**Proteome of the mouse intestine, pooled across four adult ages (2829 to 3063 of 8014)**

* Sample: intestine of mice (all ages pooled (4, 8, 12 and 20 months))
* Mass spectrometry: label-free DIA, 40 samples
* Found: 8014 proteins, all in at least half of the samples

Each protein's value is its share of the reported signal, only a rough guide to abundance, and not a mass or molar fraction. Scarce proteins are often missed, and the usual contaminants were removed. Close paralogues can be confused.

Rank,Symbol,Accession,Protein name,Amount (ppm)
2829,Pbdc1,Q9D0B6,Protein PBDC1,32
2830,Ube2g2,P60605,Ubiquitin-conjugating enzyme E2 G2,32
2831,Acp5,Q05117,Tartrate-resistant acid phosphatase type 5,32
2832,Gabarapl2,P60521,Gamma-aminobutyric acid receptor-associated protein-like 2,32
2833,Bcl2l14,Q9CPT0,Apoptosis facilitator Bcl-2-like protein 14,32
2834,Gcg,P55095,Pro-glucagon,32
2835,Kpna6,O35345,Importin subunit alpha-7,32
2836,Snx7,Q9CY18,Sorting nexin-7,32
2837,Jakmip1,Q8BVL9,Janus kinase and microtubule-interacting protein 1,32
2838,Dnajc9,Q91WN1,DnaJ homolog subfamily C member 9,32
2839,Max,P28574,Protein max,32
2840,Ranbp2,Q9ERU9,E3 SUMO-protein ligase RanBP2,32
2841,Rbm10,Q99KG3,RNA-binding protein 10,31
2842,Aspscr1,Q8VBT9,Tether containing UBX domain for GLUT4,31
2843,Tap1,P21958,Antigen peptide transporter 1,31
2844,Fech,P22315,"Ferrochelatase, mitochondrial",31
2845,Stom,P54116,Stomatin,31
2846,Irgq,Q8VIM9,Immunity-related GTPase family Q protein,31
2847,Exosc9,Q9JHI7,Exosome complex component RRP45,31
2848,Exoc3l4,Q6DIA2,Exocyst complex component 3-like protein 4,31
2849,App,P12023,Amyloid-beta precursor protein,31
2850,Mrps24,Q9CQV5,Small ribosomal subunit protein uS3m,31
2851,Cdc42ep4,Q9JM96,Cdc42 effector protein 4,31
2852,Mrpl47,Q8K2Y7,Large ribosomal subunit protein uL29m,31
2853,Pfkfb4,Q6DTY7,"6-phosphofructo-2-kinase/fructose-2,6-bisphosphatase 4",31
2854,Nudt14,Q9D142,Uridine diphosphate glucose pyrophosphatase NUDT14,31
2855,Rbm17,Q8JZX4,Splicing factor 45,31
2856,Atp5f1c,Q91VR2,"ATP synthase F(1) complex subunit gamma, mitochondrial",31
2857,Tm6sf2,Q8R1J1,Transmembrane 6 superfamily member 2,31
2858,Ubr4,A2AN08,E3 ubiquitin-protein ligase UBR4,31
2859,Gnaq,P21279,Guanine nucleotide-binding protein G(q) subunit alpha,31
2860,Wdr5,P61965,WD repeat-containing protein 5,31
2861,Coq6,Q8R1S0,"Ubiquinone biosynthesis monooxygenase COQ6, mitochondrial",31
2862,Nfyc,P70353,Nuclear transcription factor Y subunit gamma,31
2863,Dusp3,Q9D7X3,Dual specificity protein phosphatase 3,31
2864,Bpnt2,Q80V26,"Golgi-resident adenosine 3',5'-bisphosphate 3'-phosphatase",31
2865,Cyp4b1,Q64462,Cytochrome P450 4B1,31
2866,Mapre2,Q8R001,Microtubule-associated protein RP/EB family member 2,31
2867,Mrps18b,Q99N84,Small ribosomal subunit protein mS40,31
2868,Plaat3,Q8R3U1,Phospholipase A and acyltransferase 3,31
2869,Praf2,Q9JIG8,PRA1 family protein 2,31
2870,Jpt1,P97825,Jupiter microtubule associated homolog 1,31
2871,Pin4,Q9CWW6,Peptidyl-prolyl cis-trans isomerase NIMA-interacting 4,31
2872,Cbs,Q91WT9,Cystathionine beta-synthase,31
2873,Supt6h,Q62383,Transcription elongation factor SPT6,31
2874,Acad10,Q8K370,Acyl-CoA dehydrogenase family member 10,31
2875,Taco1,Q8K0Z7,Translational activator of cytochrome c oxidase 1,31
2876,Cyp20a1,Q8BKE6,Cytochrome P450 20A1,31
2877,S100a16,Q9D708,Protein S100-A16,31
2878,Rab27a,Q9ERI2,Ras-related protein Rab-27A,31
2879,Septin6,Q9R1T4,Septin-6,31
2880,Agrn,A2ASQ1,Agrin,31
2881,Apoc1,P34928,Apolipoprotein C-I,31
2882,Dlgap4,B1AZP2,Disks large-associated protein 4,31
2883,Mrpl38,Q8K2M0,Large ribosomal subunit protein mL38,31
2884,Mtrex,Q9CZU3,Exosome RNA helicase MTR4,31
2885,Smad2,Q62432,Mothers against decapentaplegic homolog 2,31
2886,Dnajc2,P54103,DnaJ homolog subfamily C member 2,31
2887,Kpna2,P52293,Importin subunit alpha-1,31
2888,Ggact,Q923B0,Gamma-glutamylaminecyclotransferase,31
2889,Ear1,P97426,Eosinophil cationic protein 1,31
2890,Luzp1,Q8R4U7,Leucine zipper protein 1,30
2891,Aldh7a1,Q9DBF1,Alpha-aminoadipic semialdehyde dehydrogenase,30
2892,Prkg1,P0C605,cGMP-dependent protein kinase 1,30
2893,Entpd2,O55026,Ectonucleoside triphosphate diphosphohydrolase 2,30
2894,Mtch1,Q791T5,Mitochondrial carrier homolog 1,30
2895,Mcfd2,Q8K5B2,Multiple coagulation factor deficiency protein 2 homolog,30
2896,Ppp4c,P97470,Serine/threonine-protein phosphatase 4 catalytic subunit,30
2897,Ccdc124,Q9D8X2,Coiled-coil domain-containing protein 124,30
2898,Rigi,Q6Q899,Antiviral innate immune response receptor RIG-I,30
2899,Slc39a11,Q8BWY7,Zinc transporter ZIP11,30
2900,Nhlrc2,Q8BZW8,NHL repeat-containing protein 2,30
2901,Tmbim6,Q9D2C7,Bax inhibitor 1,30
2902,Mrpl18,Q9CQL5,Large ribosomal subunit protein uL18m,30
2903,Smap1,Q91VZ6,Stromal membrane-associated protein 1,30
2904,Tln2,Q71LX4,Talin-2,30
2905,Ifih1,Q8R5F7,Interferon-induced helicase C domain-containing protein 1,30
2906,Nudcd1,Q6PIP5,NudC domain-containing protein 1,30
2907,Zcchc8,Q9CYA6,Zinc finger CCHC domain-containing protein 8,30
2908,Irf3,P70671,Interferon regulatory factor 3,30
2909,Sf3a2,Q62203,Splicing factor 3A subunit 2,30
2910,Cd59a,O55186,CD59A glycoprotein,30
2911,Pitrm1,Q8K411,"Presequence protease, mitochondrial",30
2912,Emc1,Q8C7X2,ER membrane protein complex subunit 1,30
2913,Hsd17b6,Q9R092,17-beta-hydroxysteroid dehydrogenase type 6,30
2914,Vps26b,Q8C0E2,Vacuolar protein sorting-associated protein 26B,30
2915,Echdc2,Q3TLP5,"Enoyl-CoA hydratase domain-containing protein 2, mitochondrial",30
2916,Cd2bp2,Q9CWK3,CD2 antigen cytoplasmic tail-binding protein 2,30
2917,Uba7,Q9DBK7,Ubiquitin-like modifier-activating enzyme 7,30
2918,Llgl2,Q3TJ91,LLGL scribble cell polarity complex component 2,30
2919,Nexn,Q7TPW1,Nexilin,30
2920,Emc10,Q3TAS6,ER membrane protein complex subunit 10,30
2921,Tff1,Q08423,Trefoil factor 1,30
2922,Abhd12,Q99LR1,Lysophosphatidylserine lipase ABHD12,30
2923,Gatad2a,Q8CHY6,Transcriptional repressor p66 alpha,30
2924,Babam1,Q3UI43,BRISC and BRCA1-A complex member 1,30
2925,Slc26a6,Q8CIW6,Solute carrier family 26 member 6,30
2926,Stx6,Q9JKK1,Syntaxin-6,30
2927,Snap29,Q9ERB0,Synaptosomal-associated protein 29,30
2928,Pfn2,Q9JJV2,Profilin-2,30
2929,Nfs1,Q9Z1J3,Cysteine desulfurase,30
2930,Ppp2r5a,Q6PD03,Serine/threonine-protein phosphatase 2A 56 kDa regulatory subunit alpha isoform,30
2931,Ufsp2,Q99K23,Ufm1-specific protease 2,30
2932,Eno2,P17183,Gamma-enolase,30
2933,Itga2,Q62469,Integrin alpha-2,30
2934,Tbl2,Q9R099,Transducin beta-like protein 2,30
2935,Irgm1,Q60766,Immunity-related GTPase family M protein 1,29
2936,Xpnpep2,B1AVD1,Xaa-Pro aminopeptidase 2,29
2937,Procr,Q64695,Endothelial protein C receptor,29
2938,Isca2,Q9DCB8,"Iron-sulfur cluster assembly 2 homolog, mitochondrial",29
2939,Bcas2,Q9D287,Pre-mRNA-splicing factor SPF27,29
2940,Hspa14,Q99M31,Heat shock 70 kDa protein 14,29
2941,Gzmb,P04187,"Granzyme B(G,H)",29
2942,Gls2,Q571F8,"Glutaminase liver isoform, mitochondrial",29
2943,Tax1bp3,Q9DBG9,Tax1-binding protein 3,29
2944,Psmg1,Q9JK23,Proteasome assembly chaperone 1,29
2945,Atp6v0a1,Q9Z1G4,V-type proton ATPase 116 kDa subunit a 1,29
2946,Drg2,Q9QXB9,Developmentally-regulated GTP-binding protein 2,29
2947,Btnl1,Q7TST0,Butyrophilin-like protein 1,29
2948,Ptprf,A2A8L5,Receptor-type tyrosine-protein phosphatase F,29
2949,Cib1,Q9Z0F4,Calcium and integrin-binding protein 1,29
2950,Atp6v1c1,Q9Z1G3,V-type proton ATPase subunit C 1,29
2951,Smad4,P97471,Mothers against decapentaplegic homolog 4,29
2952,Msmo1,Q9CRA4,Methylsterol monooxygenase 1,29
2953,Cfb,P04186,Complement factor B,29
2954,Myof,Q69ZN7,Myoferlin,29
2955,Ca13,Q9D6N1,Carbonic anhydrase 13,29
2956,Cfd,P03953,Complement factor D,29
2957,Hypk,Q9CR41,Huntingtin-interacting protein K,29
2958,Plpp2,Q9DAX2,Phospholipid phosphatase 2,29
2959,Ccl6,P27784,C-C motif chemokine 6,29
2960,Polr2b,Q8CFI7,DNA-directed RNA polymerase II subunit RPB2,29
2961,Scamp2,Q9ERN0,Secretory carrier-associated membrane protein 2,29
2962,Fnbp1l,Q8K012,Formin-binding protein 1-like,29
2963,Mrpl28,Q9D1B9,Large ribosomal subunit protein bL28m,29
2964,Bhmt,O35490,Betaine--homocysteine S-methyltransferase 1,29
2965,P01878,P01878,Ig alpha chain C region,29
2966,Mrps28,Q9CY16,Small ribosomal subunit protein bS1m,29
2967,Rab11fip1,Q9D620,Rab11 family-interacting protein 1,29
2968,Gvin1,Q80SU7,Interferon-induced very large GTPase 1,29
2969,Rmdn1,Q9DCV4,Regulator of microtubule dynamics protein 1,29
2970,Dctn4,Q8CBY8,Dynactin subunit 4,29
2971,Triap1,Q9D8Z2,TP53-regulated inhibitor of apoptosis 1,29
2972,Plg,P20918,Plasminogen,29
2973,Eif1a,Q60872,Eukaryotic translation initiation factor 1A,29
2974,Selenof,Q9ERR7,Selenoprotein F,29
2975,Orm1,Q60590,Alpha-1-acid glycoprotein 1,29
2976,Rcn2,Q8BP92,Reticulocalbin-2,29
2977,Cmc1,Q9CPZ8,COX assembly mitochondrial protein homolog,29
2978,Plrg1,Q922V4,Pleiotropic regulator 1,29
2979,Slc27a2,O35488,Long-chain fatty acid transport protein 2,29
2980,Usp47,Q8BY87,Ubiquitin carboxyl-terminal hydrolase 47,29
2981,Lars2,Q8VDC0,"Probable leucine--tRNA ligase, mitochondrial",29
2982,Ankfy1,Q810B6,Rabankyrin-5,29
2983,Rap2c,Q8BU31,Ras-related protein Rap-2c,29
2984,Yipf3,Q3UDR8,Protein YIPF3,29
2985,Ak4,Q9WUR9,"Adenylate kinase 4, mitochondrial",29
2986,Uba3,Q8C878,NEDD8-activating enzyme E1 catalytic subunit,29
2987,Parp1,P11103,Poly [ADP-ribose] polymerase 1,29
2988,Mup18/Mup6/Mup11,A2BIM8,Major urinary protein 18,29
2989,Uba6,Q8C7R4,Ubiquitin-like modifier-activating enzyme 6,28
2990,Prrc2a,Q7TSC1,Protein PRRC2A,28
2991,Lsr,Q99KG5,Lipolysis-stimulated lipoprotein receptor,28
2992,Sigirr,Q9JLZ8,Single Ig IL-1-related receptor,28
2993,Luc7l,Q9CYI4,Putative RNA-binding protein Luc7-like 1,28
2994,Cert1,Q9EQG9,Ceramide transfer protein,28
2995,Tmem11,Q8BK08,"Transmembrane protein 11, mitochondrial",28
2996,Prkaa1,Q5EG47,5'-AMP-activated protein kinase catalytic subunit alpha-1,28
2997,Hdgfl3,Q9JMG7,Hepatoma-derived growth factor-related protein 3,28
2998,Ppp4r3a,Q6P2K6,Serine/threonine-protein phosphatase 4 regulatory subunit 3A,28
2999,Ermp1,Q3UVK0,Endoplasmic reticulum metallopeptidase 1,28
3000,Prps1,Q9D7G0,Ribose-phosphate pyrophosphokinase 1,28
3001,Ubap2,Q91VX2,Ubiquitin-associated protein 2,28
3002,Npm3,Q9CPP0,Nucleoplasmin-3,28
3003,Nudt9,Q8BVU5,"ADP-ribose pyrophosphatase, mitochondrial",28
3004,Jagn1,Q5XKN4,Protein jagunal homolog 1,28
3005,Naa25,Q8BWZ3,"N-alpha-acetyltransferase 25, NatB auxiliary subunit",28
3006,Thap4,Q6P3Z3,Peroxynitrite isomerase THAP4,28
3007,Serinc3,Q9QZI9,Serine incorporator 3,28
3008,Lpar1,P61793,Lysophosphatidic acid receptor 1,28
3009,Carmil1,Q6EDY6,F-actin-uncapping protein LRRC16A,28
3010,Lamtor3,O88653,Ragulator complex protein LAMTOR3,28
3011,Eif2b4,Q61749,Translation initiation factor eIF2B subunit delta,28
3012,Parp4,E9PYK3,Protein mono-ADP-ribosyltransferase PARP4,28
3013,Tbrg4,Q91YM4,FAST kinase domain-containing protein 4,28
3014,Polr2c,P97760,DNA-directed RNA polymerase II subunit RPB3,28
3015,Sdhaf2,Q8C6I2,"Succinate dehydrogenase assembly factor 2, mitochondrial",28
3016,Mrps5,Q99N87,Small ribosomal subunit protein uS5m,28
3017,Col6a4,A2AX52,Collagen alpha-4(VI) chain,28
3018,Rbm42,Q91V81,RNA-binding protein 42,28
3019,RtcA,Q9D7H3,RNA 3'-terminal phosphate cyclase,28
3020,Usp7,Q6A4J8,Ubiquitin carboxyl-terminal hydrolase 7,28
3021,Zbp1,Q9QY24,Z-DNA-binding protein 1,28
3022,Tha1,Q6XPS7,L-threonine aldolase,28
3023,Aarsd1,Q3THG9,Alanyl-tRNA editing protein Aarsd1,28
3024,Pck1,Q9Z2V4,"Phosphoenolpyruvate carboxykinase, cytosolic [GTP]",28
3025,Pds5a,Q6A026,Sister chromatid cohesion protein PDS5 homolog A,28
3026,Slc35a3,E9Q3V2,UDP-N-acetylglucosamine transporter,28
3027,Csad,Q9DBE0,Cysteine sulfinic acid decarboxylase,28
3028,Txlna,Q6PAM1,Alpha-taxilin,28
3029,Pla2g4a,P47713,Cytosolic phospholipase A2,28
3030,Ca9,Q8VHB5,Carbonic anhydrase 9,28
3031,Triobp,Q99KW3,TRIO and F-actin-binding protein,28
3032,Aldh1l2,Q8K009,Mitochondrial 10-formyltetrahydrofolate dehydrogenase,28
3033,Kdsr,Q6GV12,3-ketodihydrosphingosine reductase,28
3034,Ambp,Q07456,Protein AMBP,28
3035,Nup153,E9Q3G8,Nuclear pore complex protein Nup153,28
3036,Vsig10,D3YX43,V-set and immunoglobulin domain-containing protein 10,28
3037,Rap1gds1,E9Q912,Rap1 GTPase-GDP dissociation stimulator 1,27
3038,Mrpl37,Q921S7,Large ribosomal subunit protein mL37,27
3039,Cnot1,Q6ZQ08,CCR4-NOT transcription complex subunit 1,27
3040,Ago2,Q8CJG0,Protein argonaute-2,27
3041,Ppp1r11,Q8K1L5,E3 ubiquitin-protein ligase PPP1R11,27
3042,2200002D01Rik,Q9D809,RIKEN cDNA 2200002D01 gene,27
3043,Rasip1,Q3U0S6,Ras-interacting protein 1,27
3044,Fermt3,Q8K1B8,Fermitin family homolog 3,27
3045,Cstf1,Q99LC2,Cleavage stimulation factor subunit 1,27
3046,Irf6,P97431,Interferon regulatory factor 6,27
3047,Mrpl49,Q9CQ40,Large ribosomal subunit protein mL49,27
3048,Gbf1,Q6DFZ1,Golgi-specific brefeldin A-resistance guanine nucleotide exchange factor 1,27
3049,Dpm3,Q9D1Q4,Dolichol-phosphate mannosyltransferase subunit 3,27
3050,Ppp1r10,Q80W00,Serine/threonine-protein phosphatase 1 regulatory subunit 10,27
3051,Selenoo,Q9DBC0,"Protein adenylyltransferase SelO, mitochondrial",27
3052,Dnajc19,Q9CQV7,Mitochondrial import inner membrane translocase subunit TIM14,27
3053,Man1a1,P45700,"Mannosyl-oligosaccharide 1,2-alpha-mannosidase IA",27
3054,Pfdn4,E9Q6U4,Prefoldin subunit 4,27
3055,Fadd,Q61160,FAS-associated death domain protein,27
3056,Mustn1,Q99JI1,Musculoskeletal embryonic nuclear protein 1,27
3057,Vnn1,Q9Z0K8,Pantetheinase,27
3058,Cdkn1b,P46414,Cyclin-dependent kinase inhibitor 1B,27
3059,Ccdc25,Q78PG9,Coiled-coil domain-containing protein 25,27
3060,Trabd,Q99JY4,TraB domain-containing protein,27
3061,Cbr4,Q91VT4,3-oxoacyl-[acyl-carrier-protein] reductase,27
3062,Akap7,O55074,A-kinase anchor protein 7 isoform alpha,27
3063,Tmem263,Q9DAM7,Transmembrane protein 263,27